Os04g0443500, Protein phosphatase methylesterase 1 in Oryza sativa [Q0JCY4]

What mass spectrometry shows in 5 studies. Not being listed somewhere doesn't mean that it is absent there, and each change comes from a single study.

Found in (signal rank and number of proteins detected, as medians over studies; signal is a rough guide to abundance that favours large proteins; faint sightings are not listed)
  seedling; no. 1500 of 4200 (1 study)
  leaf; no. 2200 of 7500 (3 studies, 2100 to 2300)
  seed; no. 2300 of 6000 (1 study)
  shoot (Oryza sativa with Rhizoctonia solani); no. 2000 of 4300 (1 study)
  shoot; no. 2000 of 4300 (1 study)